Title: Homo sapiens LIN7C, Protein lin-7 homolog C (entries 1 to 264 of 793)

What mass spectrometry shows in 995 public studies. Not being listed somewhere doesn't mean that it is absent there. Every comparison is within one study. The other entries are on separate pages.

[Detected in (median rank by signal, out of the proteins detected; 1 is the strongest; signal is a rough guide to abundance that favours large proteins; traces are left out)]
  stem cell-derived islets — no. 440 of 4700 (1 study)
  kidney tubules — no. 470 of 5000 (1 study)
  NBL-S cells — no. 500 of 3900 (1 study)
  pancreatic neuroendocrine neoplasm — no. 680 of 7000 (1 study)
  MD55A3 cells — no. 750 of 7700 (1 study)
  medulloblastoma tumor — no. 840 of 8300 (1 study)
  intestinal epithelial cell monolayers — no. 720 of 5500 (1 study)
  VL-17A cells — no. 760 of 6100 (1 study)
  iPSC-derived midbrain dopaminergic neurons — no. 860 of 6800 (2 studies, 540 to 1200)
  anterior lens capsule — no. 810 of 5500 (1 study)
  cartilage chondrocytes — no. 620 of 3100 (1 study)
  PEO1 cells — no. 920 of 6300 (1 study)
  hESC-derived organoids — no. 990 of 7200 (1 study)
  small airway — no. 600 of 2600 (1 study)
  HCC1937 cells — no. 770 of 4100 (1 study)
  occipital cortex — no. 760 of 3800 (1 study)
  meningioma — no. 570 of 2100 (1 study)
  epidermis — no. 630 of 2600 (1 study)
  A2780 cells — no. 1100 of 7300 (3 studies, 990 to 1200)
  honeycomb cyst airway — no. 740 of 3500 (1 study)
  substantia nigra — no. 880 of 5000 (2 studies, 640 to 1100)
  enteroids — no. 1000 of 6300 (1 study)
  EBC-1 cells — no. 890 of 5000 (2 studies, 600 to 1200)
  ERα-CALUX cells — no. 880 of 4700 (1 study)
  A431 cells — no. 1000 of 6200 (4 studies, 440 to 2100)
  iPSC-derived dopaminergic neurons — no. 1200 of 8800 (1 study)
  tumor — no. 1000 of 6200 (1 study)
  colon goblet cells — no. 1100 of 6800 (1 study)
  brain organoids (Homo sapiens with Oropouche virus) — no. 970 of 5200 (1 study)
  Flp-In 293 cells — no. 1200 of 7700 (1 study)
  cerebral cortex — no. 1000 of 5500 (5 studies, 280 to 1200)
  NLF cells — no. 820 of 3600 (1 study)
  induced hepatocytes — no. 1000 of 5900 (1 study)
  brain — no. 940 of 4700 (5 studies, 540 to 3000)
  BT-20 cells — no. 1100 of 6000 (2 studies, 760 to 1400)
  cerebellum — no. 850 of 3800 (3 studies, 180 to 1000)
  BEAS-2B cells — no. 1000 of 5100 (2 studies, 730 to 1300)
  SW480 cells — no. 1200 of 6700 (6 studies, 830 to 2100)
  pheochromocytoma cells — no. 860 of 3600 (1 study)
  iPSC-derived midbrain progenitor cells — no. 1200 of 6700 (1 study)
  LX-2 cells — no. 1200 of 7300 (2 studies, 1100 to 1400)
  JHOC-5 cells — no. 1200 of 6900 (2 studies, 770 to 1600)
  intestinal organoid monolayers (Homo sapiens with microbial community) — no. 1100 of 6300 (1 study)
  transplanted colon organoids — no. 990 of 4700 (1 study)
  LN-229 cells — no. 770 of 2900 (1 study)
  hepatocyte-like cells — no. 830 of 3300 (1 study)
  OVSAHO cells — no. 1000 of 5000 (1 study)
  prostate cancer cells — no. 1200 of 7100 (3 studies, 840 to 2500)
  KURAMOCHI cells — no. 1000 of 5100 (1 study)
  Calu-3 cells — no. 1300 of 7400 (2 studies, 1000 to 1500)
  HFE145 cells — no. 720 of 2400 (1 study)
  NCI-H1975 cells — no. 1300 of 7900 (1 study)
  low-grade serous ovarian carcinoma cell lines — no. 1100 of 5500 (1 study)
  OVCAR-3 cells — no. 1300 of 7300 (3 studies, 1300 to 2000)
  KM12SM cells — no. 1200 of 6700 (1 study)
  colon organoids — no. 870 of 3300 (3 studies, 480 to 1300)
  SW620 cells — no. 1200 of 6500 (5 studies, 950 to 1900)
  IGROV1 cells — no. 1100 of 5200 (1 study)
  proximal tubular epithelial cells — no. 1200 of 6400 (1 study)
  articular chondrocytes — no. 1300 of 7200 (1 study)
  HEK293 Flp-In cells — no. 1400 of 8400 (1 study)
  MKN45 cells — no. 760 of 2400 (1 study)
  skin organoid epidermis — no. 1300 of 7100 (1 study)
  hepatic progenitor cells — no. 900 of 3400 (1 study)
  SaOS-2 cells — no. 1100 of 5400 (2 studies, 630 to 1600)
  CHLA-266 cells — no. 820 of 2700 (1 study)
  NT2-D1 cells — no. 1100 of 4800 (1 study)
  perirhinal cortex — no. 1100 of 4900 (1 study)
  melanoma tumor — no. 830 of 2700 (1 study)
  OV81.2 cells — no. 1400 of 7200 (1 study)
  MDA-MB-415 cells — no. 1000 of 4000 (1 study)
  temporal lobe — no. 980 of 3800 (1 study)
  RMG-1 cells — no. 810 of 2500 (1 study)
  HD-MB03 cells — no. 1100 of 4300 (2 studies, 790 to 1300)
  frontal cortex — no. 1000 of 4100 (3 studies, 1000 to 2300)
  CHME3 cells — no. 1000 of 3800 (1 study)
  dorsolateral prefrontal cortex — no. 870 of 2800 (1 study)
  intestine — no. 800 of 2400 (2 studies, 330 to 1300)
  H1975 cells — no. 900 of 3000 (1 study)
  HUVEC-CS cells — no. 1300 of 5900 (1 study)
  chorionic villus — no. 430 of 680 (1 study)
  Calu-3 cells (Homo sapiens with Severe acute respiratory syndrome coronavirus 2) — no. 1400 of 7400 (4 studies, 990 to 3000)
  white matter — no. 990 of 3600 (3 studies, 490 to 2900)
  CaOV3 cells — no. 1200 of 5000 (1 study)
  SK-N-BE(2)-C cells — no. 1100 of 4700 (1 study)
  colorectal adenoma — no. 1200 of 5200 (2 studies, 830 to 1600)
  MCF7 and T47D cells — no. 1500 of 7400 (1 study)
  parietal cortex — no. 1000 of 3700 (1 study)
  SK-OV-3 cells — no. 1200 of 4800 (3 studies, 960 to 1700)
  pancreatic islets — no. 1300 of 5800 (2 studies, 1100 to 1500)
  QBI-293 cells — no. 1400 of 7000 (1 study)
  HEK293 cells — no. 1300 of 6000 (44 studies, middle half 980 to 2000)
  epithelium overlying fibroblastic foci — no. 860 of 2500 (1 study)
  iPSC-derived astrocytes (Homo sapiens with JC polyomavirus) — no. 1500 of 7600 (1 study)
  NCI-H1650 cells — no. 1000 of 3300 (1 study)
  RCC4 cells — no. 1400 of 6300 (1 study)
  alveolar type 2 epithelial cells — no. 880 of 2600 (1 study)
  ovarian tumor — no. 1500 of 7300 (3 studies, 1300 to 1800)
  colon cancer cells — no. 1400 of 6100 (1 study)
  jejunal enteroids — no. 1400 of 6700 (1 study)
  temporal cortex — no. 1200 of 4800 (2 studies, 610 to 1800)
  high-grade glioma — no. 1200 of 4600 (1 study)
  embryonic stem cells — no. 1500 of 7100 (6 studies, 810 to 4000)
  glioblastoma tumor — no. 980 of 3100 (1 study)
  skin tumor — no. 1400 of 6500 (1 study)
  HaCaT cells — no. 1200 of 4900 (6 studies, 460 to 2800)
  HK-2 cells — no. 1200 of 4600 (2 studies, 850 to 1600)
  BeWo b30 cells — no. 1100 of 4000 (1 study)
  valve interstitial cells — no. 1500 of 7600 (1 study)
  NCI-H23 cells — no. 1300 of 5400 (2 studies)
  ES-2 cells — no. 1200 of 4800 (1 study)
  iPSC-derived cardiac cells — no. 1500 of 6800 (1 study)
  iPSC-derived podocytes — no. 1100 of 3400 (1 study)
  gingival epithelial cells — no. 610 of 1100 (1 study)
  LUHMES cells — no. 1200 of 4700 (2 studies, 1000 to 1500)
  pancreas — no. 1100 of 3600 (6 studies, 650 to 2700)
  KYSE-270 cells — no. 1700 of 8300 (1 study)
  NIH:OVCAR-3 cells — no. 1300 of 4900 (1 study)
  SNU-387 cells — no. 1500 of 6300 (2 studies, 1400 to 1500)
  retina — no. 1200 of 4100 (2 studies, 660 to 1700)
  iPSC-derived myoblasts — no. 1400 of 5700 (1 study)
  exocrine pancreas — no. 1400 of 5800 (2 studies)
  TT cells — no. 1700 of 8100 (1 study)
  OV231 cells — no. 1600 of 7200 (1 study)
  CA1 region of hippocampus — no. 1400 of 5300 (1 study)
  esophageal epithelium — no. 930 of 2500 (1 study)
  ascending colon — no. 880 of 2300 (1 study)
  lung — no. 1400 of 5800 (5 studies, 1200 to 2700)
  entorhinal cortex — no. 1300 of 4800 (1 study)
  temporal artery — no. 1200 of 4200 (1 study)
  intrahepatic cholangiocarcinoma cell lines — no. 960 of 2700 (1 study)
  T24 cells — no. 1500 of 6100 (2 studies, 560 to 2400)
  jejunal mucosa — no. 1500 of 6400 (1 study)
  teratoma — no. 1100 of 3400 (1 study)
  hepatic stellate cells — no. 1500 of 6400 (1 study)
  DU145 cells — no. 1500 of 6200 (2 studies, 940 to 2100)
  brainstem organoids — no. 1100 of 3000 (1 study)
  jejunal enterocytes — no. 1500 of 6200 (1 study)
  melanoma — no. 1700 of 7300 (3 studies, 1700 to 2500)
  induced pluripotent stem cells — no. 1700 of 7300 (16 studies, middle half 1200 to 2700)
  KM12C cells — no. 1600 of 6800 (1 study)
  N/TERT-1 keratinocytes — no. 1600 of 6900 (1 study)
  SCC61 cells — no. 1100 of 3300 (1 study)
  SCC-25 cells — no. 1100 of 3300 (1 study)
  HEK293T cells (Homo sapiens with Severe acute respiratory syndrome coronavirus 2) — no. 1400 of 5200 (1 study)
  lung airway cells — no. 770 of 1500 (1 study)
  gastric cancer cell lines — no. 1700 of 7500 (1 study)
  kidney — no. 1200 of 3400 (6 studies, 910 to 2200)
  Caco-2 cells — no. 1400 of 4900 (6 studies, 420 to 2200)
  H441 cells — no. 1800 of 7600 (3 studies, 670 to 1900)
  SKOV3-IP1 cells — no. 1600 of 6300 (1 study)
  small intestine epithelium — no. 610 of 890 (1 study)
  NUGC-4 cells — no. 980 of 2300 (1 study)
  EA.hy926 cells — no. 1800 of 7900 (2 studies, 1200 to 2400)
  thyroid gland — no. 1300 of 4000 (3 studies, 570 to 1500)
  HMC3 cells — no. 1800 of 8100 (2 studies, 1200 to 2500)
  ABC-1 cells — no. 1200 of 3300 (1 study)
  meninges — no. 1100 of 2800 (2 studies, 480 to 1700)
  cerebral organoids — no. 1700 of 6500 (6 studies, 1400 to 3500)
  esophagus — no. 1400 of 4600 (4 studies, 630 to 2300)
  iPSC-derived neurons — no. 1700 of 6600 (5 studies, 950 to 3600)
  SW1463 cells — no. 1900 of 8600 (1 study)
  bone marrow plasma cells — no. 1300 of 3900 (1 study)
  PL45 cells — no. 1000 of 2500 (1 study)
  medulloblastoma — no. 1800 of 7700 (2 studies, 810 to 2800)
  PC-3 cells — no. 1700 of 6400 (9 studies, middle half 1200 to 2300)
  pancreatic tumor — no. 1900 of 8200 (2 studies, 1600 to 2200)
  iPSC-derived cardiomyocytes — no. 1600 of 6100 (6 studies, 1100 to 2400)
  Huh7 xenograft tumor (Homo sapiens with Mus musculus) — no. 1400 of 4400 (1 study)
  fibroblastic foci — no. 1100 of 2700 (1 study)
  LS1034 cells — no. 1900 of 7900 (1 study)
  pluripotent stem cells — no. 1600 of 5600 (1 study)
  HCT-15 cells — no. 1600 of 5900 (2 studies, 430 to 2900)
  NCI-H292 cells — no. 1700 of 6000 (1 study)
  T47D cells — no. 1300 of 3700 (6 studies, 590 to 3000)
  medulla oblongata — no. 1200 of 2900 (1 study)
  HEK293T cells — no. 1600 of 5600 (40 studies, middle half 1400 to 2100)
  HMEC-1 cells — no. 1300 of 3300 (1 study)
  H4 cells — no. 1600 of 5100 (1 study)
  SK-BR-3 cells — no. 1500 of 4500 (2 studies, 880 to 2000)
  NCI-H660 cells — no. 2100 of 9500 (1 study)
  synovial fibroblasts — no. 1400 of 4100 (2 studies, 1100 to 1700)
  cortical neurons — no. 1000 of 2200 (1 study)
  bronchial epithelial cells (Homo sapiens with Severe acute respiratory syndrome coronavirus 2) — no. 1600 of 5400 (1 study)
  SQ20B cells — no. 1200 of 3200 (1 study)
  Huh1 cells — no. 1700 of 5900 (2 studies, 1500 to 1900)
  astrocytes — no. 1400 of 4000 (3 studies, 1400 to 2100)
  HSC-6 cells — no. 1300 of 3200 (1 study)
  lentoid bodies — no. 2100 of 8700 (1 study)
  trophectoderm-like cells — no. 2100 of 8600 (1 study)
  skull — no. 1400 of 4200 (2 studies, 830 to 2100)
  H460 cells — no. 1500 of 4800 (2 studies, 700 to 2400)
  SK-N-BE(2) cells — no. 1800 of 6600 (2 studies, 1600 to 2000)
  choroid plexus organoids — no. 1800 of 6300 (1 study)
  air-liquid interface bronchial epithelial cultures (Homo sapiens with Rhinovirus C) — no. 980 of 1900 (1 study)
  neural progenitor cells — no. 1900 of 7300 (3 studies, 1300 to 2300)
  MFM223 and MDA-MB-231 cells — no. 1900 of 6900 (1 study)
  ARPE-19 cells — no. 1800 of 6600 (2 studies, 1800 to 1900)
  placental villi (Homo sapiens with Zika virus) — no. 1300 of 3200 (1 study)
  BE(2)-C cells — no. 1700 of 5400 (2 studies, 1100 to 2300)
  OVCAR-8 cells — no. 1800 of 6000 (1 study)
  DLD-1 cells — no. 1700 of 5600 (6 studies, 960 to 2800)
  HCT116 cells — no. 1800 of 6000 (25 studies, middle half 1300 to 2500)
  subcutaneous adipose tissue — no. 1600 of 4800 (2 studies, 1400 to 1800)
  cancer-associated fibroblasts — no. 1900 of 6700 (2 studies, 1800 to 2000)
  adrenal gland — no. 1800 of 6300 (3 studies, 1700 to 4000)
  Merkel cell carcinoma xenograft tumor (Homo sapiens with Mus musculus) — no. 2400 of 11000 (1 study)
  ChiPS4 cells — no. 1400 of 3900 (1 study)
  Hs 578T cells — no. 1800 of 5800 (1 study)
  bronchial epithelial cells — no. 1400 of 3600 (2 studies, 1000 to 1800)
  trophoblast stem cells — no. 1700 of 5200 (2 studies, 1200 to 2200)
  cancer cell lines — no. 1900 of 6900 (2 studies, 1600 to 2300)
  glomerulus — no. 1000 of 1900 (3 studies, 840 to 1700)
  kidney cortex — no. 1600 of 4600 (2 studies, 1500 to 1700)
  glioblastoma primary cells — no. 1300 of 3200 (1 study)
  SK-MEL-2 cells — no. 1900 of 6600 (1 study)
  A549 cells (Homo sapiens with Influenza B virus) — no. 1700 of 5300 (1 study)
  H292 cells — no. 960 of 1700 (1 study)
  hippocampus — no. 1500 of 4100 (4 studies, 1000 to 2200)
  H226 cells — no. 1300 of 3100 (1 study)
  aortic smooth muscle cells — no. 1700 of 5300 (1 study)
  JSQ-3 cells — no. 1300 of 3300 (1 study)
  Caco-2 cells (Homo sapiens with Severe acute respiratory syndrome coronavirus 2) — no. 1700 of 5200 (3 studies, 1200 to 2500)
  OKF6/TERT1 cells — no. 1500 of 4100 (1 study)
  bronchial epithelial cells (Homo sapiens with Severe acute respiratory syndrome-related coronavirus) — no. 1700 of 5400 (1 study)
  SH-SY5Y cells — no. 2100 of 7500 (13 studies, middle half 1200 to 2500)
  dermal microvascular endothelial cells — no. 2000 of 6700 (2 studies, 960 to 2900)
  heart — no. 1300 of 2800 (1 study)
  RD cells (Homo sapiens with Enterovirus A71) — no. 1200 of 2600 (1 study)
  AMO-1 cells — no. 1500 of 3900 (2 studies, 1100 to 1900)
  myotubes — no. 1500 of 3700 (2 studies, 1400 to 1500)
  colon — no. 1600 of 4400 (6 studies, 860 to 2300)
  dermal fibroblasts — no. 1800 of 5700 (8 studies, middle half 1500 to 2800)
  liver metastasis — no. 2000 of 7000 (1 study)
  KMS-34 cells — no. 1700 of 4700 (1 study)
  Panc-1 cells — no. 2000 of 6600 (5 studies, 1200 to 3500)
  LS180 cells — no. 2500 of 11000 (1 study)
  muscle-tendon tissue — no. 1300 of 3000 (1 study)
  OE19 cells — no. 1400 of 3200 (1 study)
  induced neurons — no. 2100 of 7000 (4 studies, 1300 to 2900)
  iPSC-derived astrocytes — no. 2000 of 6800 (4 studies, 840 to 4500)
  cultured adipocytes — no. 1900 of 6000 (1 study)
  spleen — no. 1400 of 3200 (1 study)
  colorectal cancer organoids — no. 1900 of 6200 (3 studies, 1500 to 2100)
  placental villi — no. 1400 of 3200 (1 study)
  trigeminal ganglion — no. 1200 of 2300 (1 study)
  pancreatic duct-like organoids — no. 1800 of 5200 (2 studies, 1600 to 2000)
  carotid atherosclerotic plaque — no. 1600 of 4400 (1 study)
  A549 cells (Homo sapiens with Influenza A virus) — no. 2100 of 7100 (4 studies, 1600 to 2500)
  bladder cancer cell lines — no. 1700 of 4900 (1 study)
  MCF-7 cells — no. 1700 of 4700 (25 studies, middle half 1400 to 2000)
  craniopharyngioma — no. 1500 of 3600 (1 study)
  Huh7 cells (Homo sapiens with Severe acute respiratory syndrome coronavirus 2) — no. 1900 of 5900 (2 studies, 1600 to 2200)
  granulosa cells — no. 1600 of 4000 (4 studies, 1200 to 2200)
  breast cell lines — no. 1200 of 2300 (1 study)
  293T cells (Homo sapiens with Severe acute respiratory syndrome coronavirus 2) — no. 2200 of 7600 (1 study)
  LGG275 astrocytoma cells — no. 1800 of 5300 (1 study)
  AGS cells — no. 1800 of 5300 (3 studies, 1200 to 1900)
  HEK293A cells — no. 1700 of 4400 (1 study)
  rectal cancer — no. 1600 of 4000 (1 study)
  H1299 cells — no. 2200 of 7300 (3 studies, 2100 to 2800)
  occipital artery — no. 1700 of 4200 (1 study)
  cultured cancer cells — no. 2300 of 8300 (1 study)
  1411H cells — no. 1200 of 2100 (1 study)